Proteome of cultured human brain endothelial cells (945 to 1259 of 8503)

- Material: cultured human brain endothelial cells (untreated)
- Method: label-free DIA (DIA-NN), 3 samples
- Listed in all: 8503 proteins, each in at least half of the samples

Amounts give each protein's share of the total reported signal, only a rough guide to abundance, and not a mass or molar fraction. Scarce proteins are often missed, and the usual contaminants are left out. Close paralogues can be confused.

| gene | name | amount (ppm) |
| --- | --- | --- |
| FXR1 | RNA-binding protein FXR1 | 150 |
| YWHAH | 14-3-3 protein eta | 150 |
| FEN1 | Flap endonuclease 1 | 150 |
| SBDS | Ribosome maturation protein SBDS | 150 |
| ETFB | Electron transfer flavoprotein subunit beta | 150 |
| DDAH2 | Putative hydrolase DDAH2 | 150 |
| COPG1 | Coatomer subunit gamma-1 | 150 |
| OAT | Ornithine aminotransferase, mitochondrial | 150 |
| CARS1 | Cysteine--tRNA ligase, cytoplasmic | 150 |
| NASP | Nuclear autoantigenic sperm protein | 150 |
| ARL8B | ADP-ribosylation factor-like protein 8B | 150 |
| WDR77 | Methylosome protein WDR77 | 150 |
| HMGB3 | High mobility group protein B3 | 150 |
| SCCPDH | Saccharopine dehydrogenase-like oxidoreductase | 150 |
| MCM5 | DNA replication licensing factor MCM5 | 150 |
| ILK | Scaffold protein ILK | 150 |
| AHSA1 | Activator of 90 kDa heat shock protein ATPase homolog 1 | 150 |
| RBM39 | RNA-binding protein 39 | 150 |
| IKBIP | Inhibitor of nuclear factor kappa-B kinase-interacting protein | 150 |
| DBNL | Drebrin-like protein | 150 |
| CLEC14A | C-type lectin domain family 14 member A | 150 |
| CNN3 | Calponin-3 | 150 |
| SGSH | N-sulphoglucosamine sulphohydrolase | 150 |
| PSMA4 | Proteasome subunit alpha type-4 | 150 |
| SRRT | Serrate RNA effector molecule homolog | 150 |
| SMS | Spermine synthase | 150 |
| SRSF11 | Serine/arginine-rich splicing factor 11 | 150 |
| SF1 | Splicing factor 1 | 150 |
| ATP5MJ | ATP synthase F(0) complex subunit j, mitochondrial | 140 |
| PSPC1 | Paraspeckle component 1 | 140 |
| UGGT1 | UDP-glucose:glycoprotein glucosyltransferase 1 | 140 |
| BCAT1 | Branched-chain-amino-acid aminotransferase, cytosolic | 140 |
| TMEM43 | Transmembrane protein 43 | 140 |
| GPX8 | Probable glutathione peroxidase 8 | 140 |
| LAMB1 | Laminin subunit beta-1 | 140 |
| PSMD5 | 26S proteasome non-ATPase regulatory subunit 5 | 140 |
| PFAS | Phosphoribosylformylglycinamidine synthase | 140 |
| PTPA | Serine/threonine-protein phosphatase 2A activator | 140 |
| PIR | Pirin | 140 |
| PCMT1 | Protein-L-isoaspartate(D-aspartate) O-methyltransferase | 140 |
| CRK | Adapter molecule crk | 140 |
| ISYNA1 | Inositol-3-phosphate synthase 1 | 140 |
| MAP2K1 | Dual specificity mitogen-activated protein kinase kinase 1 | 140 |
| NECAP2 | Adaptin ear-binding coat-associated protein 2 | 140 |
| PPM1F | Protein phosphatase 1F | 140 |
| MCTS1 | Malignant T-cell-amplified sequence 1 | 140 |
| XPO1 | Exportin-1 | 140 |
| EDC3 | Enhancer of mRNA-decapping protein 3 | 140 |
| EIF5 | Eukaryotic translation initiation factor 5 | 140 |
| ABCE1 | ATP-binding cassette sub-family E member 1 | 140 |
| MPDU1 | Mannose-P-dolichol utilization defect 1 protein | 140 |
| PSMB5 | Proteasome subunit beta type-5 | 140 |
| TUBB2A/TUBB2B | Tubulin beta-2A chain | 140 |
| BUB3 | Mitotic checkpoint protein BUB3 | 140 |
| ACE | Angiotensin-converting enzyme | 140 |
| SFXN3 | Sideroflexin-3 | 140 |
| HSPH1 | Heat shock protein 105 kDa | 140 |
| USO1 | General vesicular transport factor p115 | 140 |
| NAPA | Alpha-soluble NSF attachment protein | 140 |
| BGN | Biglycan | 140 |
| IMMT | MICOS complex subunit MIC60 | 140 |
| TRA2B | Transformer-2 protein homolog beta | 140 |
| FDXR | NADPH:adrenodoxin oxidoreductase, mitochondrial | 140 |
| ARL3 | ADP-ribosylation factor-like protein 3 | 140 |
| TP53I3 | Quinone oxidoreductase PIG3 | 140 |
| SNCA | Alpha-synuclein | 140 |
| IPO4 | Importin-4 | 140 |
| PSAT1 | Phosphoserine aminotransferase | 140 |
| EIF3L | Eukaryotic translation initiation factor 3 subunit L | 140 |
| CSK | Tyrosine-protein kinase CSK | 140 |
| SEC61A1 | Protein transport protein Sec61 subunit alpha isoform 1 | 140 |
| FAHD1 | Oxaloacetate tautomerase FAHD1, mitochondrial | 140 |
| TFRC | Transferrin receptor protein 1 | 140 |
| TMEM33 | Transmembrane protein 33 | 140 |
| ECI2 | Enoyl-CoA delta isomerase 2 | 140 |
| PABPC4 | Polyadenylate-binding protein 4 | 140 |
| CAST | Calpastatin | 140 |
| ABCB7 | Iron-sulfur clusters transporter ABCB7, mitochondrial | 140 |
| PPM1G | Protein phosphatase 1G | 140 |
| PSMD14 | 26S proteasome non-ATPase regulatory subunit 14 | 140 |
| PRMT5 | Protein arginine N-methyltransferase 5 | 140 |
| TM9SF3 | Transmembrane 9 superfamily member 3 | 140 |
| POLR2B | DNA-directed RNA polymerase II subunit RPB2 | 140 |
| CSNK2B | Casein kinase II subunit beta | 140 |
| PFN2 | Profilin-2 | 140 |
| RCC2 | Protein RCC2 | 140 |
| GRHPR | Glyoxylate reductase/hydroxypyruvate reductase | 140 |
| DDX23 | Probable ATP-dependent RNA helicase DDX23 | 140 |
| FARSA | Phenylalanine--tRNA ligase alpha subunit | 140 |
| NDUFB10 | NADH dehydrogenase [ubiquinone] 1 beta subcomplex subunit 10 | 140 |
| CTSL | Procathepsin L | 140 |
| PSMA2 | Proteasome subunit alpha type-2 | 140 |
| MAGOH/MAGOHB | Protein mago nashi homolog | 140 |
| NSFL1C | NSFL1 cofactor p47 | 140 |
| PRPF8 | Pre-mRNA-processing-splicing factor 8 | 130 |
| ESAM | Endothelial cell-selective adhesion molecule | 130 |
| MTDH | Protein LYRIC | 130 |
| ANXA11 | Annexin A11 | 130 |
| PLOD3 | Multifunctional procollagen lysine hydroxylase and glycosyltransferase LH3 | 130 |
| DYNLRB1 | Dynein light chain roadblock-type 1 | 130 |
| DYNC1I2 | Cytoplasmic dynein 1 intermediate chain 2 | 130 |
| PMM2 | Phosphomannomutase 2 | 130 |
| BLVRA | Biliverdin reductase A | 130 |
| PGM3 | Phosphoacetylglucosamine mutase | 130 |
| COX7A2 | Cytochrome c oxidase subunit 7A2, mitochondrial | 130 |
| KIF2A | Kinesin-like protein KIF2A | 130 |
| ECPAS | Proteasome adapter and scaffold protein ECM29 | 130 |
| CYC1 | Cytochrome c1, heme protein, mitochondrial | 130 |
| NDUFA10 | NADH dehydrogenase [ubiquinone] 1 alpha subcomplex subunit 10, mitochondrial | 130 |
| CIRBP | Cold-inducible RNA-binding protein | 130 |
| SNRPA | U1 small nuclear ribonucleoprotein A | 130 |
| REEP5 | Receptor expression-enhancing protein 5 | 130 |
| HMOX2 | Heme oxygenase 2 | 130 |
| UFC1 | Ubiquitin-fold modifier-conjugating enzyme 1 | 130 |
| TARDBP | TAR DNA-binding protein 43 | 130 |
| PFDN2 | Prefoldin subunit 2 | 130 |
| EFTUD2 | 116 kDa U5 small nuclear ribonucleoprotein component | 130 |
| BMPR2 | Bone morphogenetic protein receptor type-2 | 130 |
| PDLIM4 | PDZ and LIM domain protein 4 | 130 |
| EPB41L3 | Band 4.1-like protein 3 | 130 |
| GDI1 | Rab GDP dissociation inhibitor alpha | 130 |
| ZNF207 | BUB3-interacting and GLEBS motif-containing protein ZNF207 | 130 |
| PSMD4 | 26S proteasome non-ATPase regulatory subunit 4 | 130 |
| SH3BGRL | Adapter SH3BGRL | 130 |
| IPO9 | Importin-9 | 130 |
| LPP | Lipoma-preferred partner | 130 |
| DEK | Protein DEK | 130 |
| HEXA | Beta-hexosaminidase subunit alpha | 130 |
| QKI | KH domain-containing RNA-binding protein QKI | 130 |
| MT-ATP6 | ATP synthase F(0) complex subunit a | 130 |
| P3H1 | Prolyl 3-hydroxylase 1 | 130 |
| DNAJC3 | DnaJ homolog subfamily C member 3 | 130 |
| CBR1 | Carbonyl reductase [NADPH] 1 | 130 |
| PPP1R18 | Phostensin | 130 |
| SUPT16H | FACT complex subunit SPT16 | 130 |
| DCTN1 | Dynactin subunit 1 | 130 |
| PRAF2 | PRA1 family protein 2 | 130 |
| PDHB | Pyruvate dehydrogenase E1 component subunit beta, mitochondrial | 130 |
| NUDCD1 | NudC domain-containing protein 1 | 130 |
| MCM3 | DNA replication licensing factor MCM3 | 130 |
| HPRT1 | Hypoxanthine-guanine phosphoribosyltransferase | 130 |
| CBX3 | Chromobox protein homolog 3 | 130 |
| UBE2V2 | Ubiquitin-conjugating enzyme E2 variant 2 | 130 |
| TUBB4B/TUBB2A/TUBB2B | Tubulin beta-4B chain | 130 |
| SDHB | Succinate dehydrogenase [ubiquinone] iron-sulfur subunit, mitochondrial | 130 |
| PDIA5 | Protein disulfide-isomerase A5 | 130 |
| CACYBP | Calcyclin-binding protein | 130 |
| GBA1 | Lysosomal acid glucosylceramidase | 130 |
| CLTB | Clathrin light chain B | 130 |
| ATL3 | Atlastin-3 | 130 |
| ACADM | Medium-chain specific acyl-CoA dehydrogenase, mitochondrial | 130 |
| PSMD3 | 26S proteasome non-ATPase regulatory subunit 3 | 130 |
| SPCS3 | Signal peptidase complex subunit 3 | 130 |
| CELF1 | CUGBP Elav-like family member 1 | 130 |
| RAD21 | Double-strand-break repair protein rad21 homolog | 130 |
| DNAJC8 | DnaJ homolog subfamily C member 8 | 130 |
| LMAN1 | Protein ERGIC-53 | 130 |
| MYDGF | Myeloid-derived growth factor | 130 |
| YKT6 | Synaptobrevin homolog YKT6 | 130 |
| EIF4A2 | Eukaryotic initiation factor 4A-II | 130 |
| PSME3 | Proteasome activator complex subunit 3 | 130 |
| PDK3 | [Pyruvate dehydrogenase (acetyl-transferring)] kinase isozyme 3, mitochondrial | 130 |
| TOMM22 | Mitochondrial import receptor subunit TOM22 homolog | 130 |
| COPE | Coatomer subunit epsilon | 130 |
| ELOC | Elongin-C | 120 |
| EXOC4 | Exocyst complex component 4 | 120 |
| NDUFA4 | Cytochrome c oxidase subunit NDUFA4 | 120 |
| PALM2AKAP2 | PALM2-AKAP2 fusion protein | 120 |
| TRIM25 | E3 ubiquitin/ISG15 ligase TRIM25 | 120 |
| TJP2 | Tight junction protein 2 | 120 |
| DTYMK | Thymidylate kinase | 120 |
| GYG1 | Glycogenin-1 | 120 |
| FBN1 | Fibrillin-1 | 120 |
| LBR | Delta(14)-sterol reductase LBR | 120 |
| NSDHL | Sterol-4-alpha-carboxylate 3-dehydrogenase, decarboxylating | 120 |
| SNAP23 | Synaptosomal-associated protein 23 | 120 |
| THRAP3 | Thyroid hormone receptor-associated protein 3 | 120 |
| DNAJB11 | DnaJ homolog subfamily B member 11 | 120 |
| STT3B | Dolichyl-diphosphooligosaccharide--protein glycosyltransferase subunit STT3B | 120 |
| CEPT1 | Choline/ethanolaminephosphotransferase 1 | 120 |
| AP1B1 | AP-1 complex subunit beta-1 | 120 |
| LARP1 | La-related protein 1 | 120 |
| BOLA2 | BolA-like protein 2 | 120 |
| ITGB4 | Integrin beta-4 | 120 |
| HNRNPUL1 | Heterogeneous nuclear ribonucleoprotein U-like protein 1 | 120 |
| UQCRC2 | Cytochrome b-c1 complex subunit 2, mitochondrial | 120 |
| TOR3A | Torsin-3A | 120 |
| NOS3 | Nitric oxide synthase 3 | 120 |
| AP3S1 | AP-3 complex subunit sigma-1 | 120 |
| GNPDA1 | Glucosamine-6-phosphate deaminase 1 | 120 |
| NDUFB8 | NADH dehydrogenase [ubiquinone] 1 beta subcomplex subunit 8, mitochondrial | 120 |
| CARM1 | Histone-arginine methyltransferase CARM1 | 120 |
| NHP2 | H/ACA ribonucleoprotein complex subunit 2 | 120 |
| ACO1 | Cytoplasmic aconitate hydratase | 120 |
| CSDE1 | Cold shock domain-containing protein E1 | 120 |
| HSD17B4 | Peroxisomal multifunctional enzyme type 2 | 120 |
| SUN2 | SUN domain-containing protein 2 | 120 |
| RANGAP1 | Ran GTPase-activating protein 1 | 120 |
| LAMC1 | Laminin subunit gamma-1 | 120 |
| PLPBP | Pyridoxal phosphate homeostasis protein | 120 |
| IER3IP1 | Immediate early response 3-interacting protein 1 | 120 |
| PLP2 | Proteolipid protein 2 | 120 |
| GLRX | Glutaredoxin-1 | 120 |
| GRPEL1 | GrpE protein homolog 1, mitochondrial | 120 |
| ACOT9 | Acyl-coenzyme A thioesterase 9, mitochondrial | 120 |
| PGRMC2 | Membrane-associated progesterone receptor component 2 | 120 |
| RO60 | RNA-binding protein RO60 | 120 |
| GSS | Glutathione synthetase | 120 |
| TARS3/TARS1 | Threonine--tRNA ligase 2, cytoplasmic | 120 |
| UBAP2L | Ubiquitin-associated protein 2-like | 120 |
| ITGA6 | Integrin alpha-6 | 120 |
| NUDT5 | ADP-sugar pyrophosphatase | 120 |
| ACO2 | Aconitate hydratase, mitochondrial | 120 |
| SNRPA1 | U2 small nuclear ribonucleoprotein A' | 120 |
| PTGR1 | Prostaglandin reductase 1 | 120 |
| PAPSS1 | Bifunctional 3'-phosphoadenosine 5'-phosphosulfate synthase 1 | 120 |
| ATOX1 | Copper transport protein ATOX1 | 120 |
| PPP2R2A | Serine/threonine-protein phosphatase 2A 55 kDa regulatory subunit B alpha isoform | 120 |
| NDUFA8 | NADH dehydrogenase [ubiquinone] 1 alpha subcomplex subunit 8 | 120 |
| ARF6 | ADP-ribosylation factor 6 | 120 |
| G3BP2 | Ras GTPase-activating protein-binding protein 2 | 120 |
| JUP | Junction plakoglobin | 110 |
| ITGAV | Integrin alpha-V | 110 |
| DDX42 | ATP-dependent RNA helicase DDX42 | 110 |
| ZW10 | Centromere/kinetochore protein zw10 homolog | 110 |
| DYSF | Dysferlin | 110 |
| SLC1A5 | Neutral amino acid transporter B(0) | 110 |
| AFG2B | ATPase family gene 2 protein homolog B | 110 |
| PSME4 | Proteasome activator complex subunit 4 | 110 |
| ACIN1 | Apoptotic chromatin condensation inducer in the nucleus | 110 |
| GAA | Lysosomal alpha-glucosidase | 110 |
| PSME2 | Proteasome activator complex subunit 2 | 110 |
| EEF1E1 | Eukaryotic translation elongation factor 1 epsilon-1 | 110 |
| NDUFS3 | NADH dehydrogenase [ubiquinone] iron-sulfur protein 3, mitochondrial | 110 |
| KIF5B | Kinesin-1 heavy chain | 110 |
| SLX9 | Ribosome biogenesis protein SLX9 homolog | 110 |
| SELENOF | Selenoprotein F | 110 |
| TUBG1 | Tubulin gamma-1 chain | 110 |
| ANXA7 | Annexin A7 | 110 |
| UPF1 | Regulator of nonsense transcripts 1 | 110 |
| PREP | Prolyl endopeptidase | 110 |
| SH3PXD2B | SH3 and PX domain-containing protein 2B | 110 |
| IGF2BP2 | Insulin-like growth factor 2 mRNA-binding protein 2 | 110 |
| NACC1 | Nucleus accumbens-associated protein 1 | 110 |
| GNA11 | Guanine nucleotide-binding protein subunit alpha-11 | 110 |
| PXDN | Peroxidasin homolog | 110 |
| RER1 | Protein RER1 | 110 |
| NMT1 | Glycylpeptide N-tetradecanoyltransferase 1 | 110 |
| CRYZ | Quinone oxidoreductase | 110 |
| CTPS1 | CTP synthase 1 | 110 |
| ECHS1 | Enoyl-CoA hydratase, mitochondrial | 110 |
| BTF3 | Transcription factor BTF3 | 110 |
| RAB1C/RAB1B | Putative Ras-related protein Rab-1C | 110 |
| SNRPC | U1 small nuclear ribonucleoprotein C | 110 |
| OXSR1 | Serine/threonine-protein kinase OSR1 | 110 |
| VPS29 | Vacuolar protein sorting-associated protein 29 | 110 |
| LSM6 | U6 snRNA-associated Sm-like protein LSm6 | 110 |
| MAP1S | Microtubule-associated protein 1S | 110 |
| PCBD1 | Pterin-4-alpha-carbinolamine dehydratase | 110 |
| SLC3A2 | Amino acid transporter heavy chain SLC3A2 | 110 |
| NDUFA9 | NADH dehydrogenase [ubiquinone] 1 alpha subcomplex subunit 9, mitochondrial | 110 |
| HDAC2 | Histone deacetylase 2 | 110 |
| STX7 | Syntaxin-7 | 110 |
| DENR | Density-regulated protein | 110 |
| EPB41L2 | Band 4.1-like protein 2 | 110 |
| NDUFS1 | NADH-ubiquinone oxidoreductase 75 kDa subunit, mitochondrial | 110 |
| MTHFD1L | Monofunctional C1-tetrahydrofolate synthase, mitochondrial | 110 |
| MAGED2 | Melanoma-associated antigen D2 | 110 |
| ECE1 | Endothelin-converting enzyme 1 | 110 |
| GLS | Glutaminase kidney isoform, mitochondrial | 110 |
| ERGIC1 | Endoplasmic reticulum-Golgi intermediate compartment protein 1 | 110 |
| FLOT2 | Flotillin-2 | 110 |
| DUT | Deoxyuridine 5'-triphosphate nucleotidohydrolase, mitochondrial | 110 |
| DYNC1LI1 | Cytoplasmic dynein 1 light intermediate chain 1 | 110 |
| KPNA5/KPNA6/KPNA1 | Importin subunit alpha-6 | 110 |
| UCHL3 | Ubiquitin carboxyl-terminal hydrolase isozyme L3 | 110 |
| PNN | Pinin | 110 |
| NIPSNAP1 | Protein NipSnap homolog 1 | 110 |
| CSNK2A1 | Casein kinase II subunit alpha | 110 |
| TAX1BP3 | Tax1-binding protein 3 | 110 |
| OSTF1 | Osteoclast-stimulating factor 1 | 110 |
| ADK | Adenosine kinase | 110 |
| CPT1A | Carnitine O-palmitoyltransferase 1, liver isoform | 110 |
| LUC7L2 | Putative RNA-binding protein Luc7-like 2 | 110 |
| TRAP1 | Heat shock protein 75 kDa, mitochondrial | 110 |
| TMEM30A | Cell cycle control protein 50A | 110 |
| MRPL17 | Large ribosomal subunit protein bL17m | 110 |
| PDHA1 | Pyruvate dehydrogenase E1 component subunit alpha, somatic form, mitochondrial | 110 |
| CHMP2A | Charged multivesicular body protein 2a | 110 |
| NNT | NAD(P) transhydrogenase, mitochondrial | 110 |
| SAFB | Scaffold attachment factor B1 | 110 |
| XRN1 | 5'-3' exoribonuclease 1 | 110 |
| GAR1 | H/ACA ribonucleoprotein complex subunit 1 | 110 |
| AKR7A2 | Aflatoxin B1 aldehyde reductase member 2 | 110 |
| RAB14 | Ras-related protein Rab-14 | 110 |
| RRM1 | Ribonucleoside-diphosphate reductase large subunit | 110 |
| MAP4K4 | Mitogen-activated protein kinase kinase kinase kinase 4 | 110 |
| IDE | Insulin-degrading enzyme | 110 |
| DYNC1LI2 | Cytoplasmic dynein 1 light intermediate chain 2 | 110 |
| H1-10 | Histone H1.10 | 110 |
| GSTK1 | Glutathione S-transferase kappa 1 | 110 |
| DPP3 | Dipeptidyl peptidase 3 | 110 |
| DUSP23 | Dual specificity protein phosphatase 23 | 110 |
| MGST3 | Glutathione S-transferase 3, mitochondrial | 110 |
| FUBP3 | Far upstream element-binding protein 3 | 110 |
| MRPL12 | Large ribosomal subunit protein bL12m | 110 |
| NCKAP1 | Nck-associated protein 1 | 110 |
| VMA21 | Vacuolar ATPase assembly integral membrane protein VMA21 | 100 |
| RAB2A/RAB2B | Ras-related protein Rab-2A | 100 |
| ALDH9A1 | 4-trimethylaminobutyraldehyde dehydrogenase | 100 |
| SRSF10 | Serine/arginine-rich splicing factor 10 | 100 |
| SGTA | Small glutamine-rich tetratricopeptide repeat-containing protein alpha | 100 |
| ZZEF1 | Zinc finger ZZ-type and EF-hand domain-containing protein 1 | 100 |
| ME2 | NAD-dependent malic enzyme, mitochondrial | 100 |
| UBE2E1/UBE2E3/UBE2E2 | Ubiquitin-conjugating enzyme E2 E1 | 100 |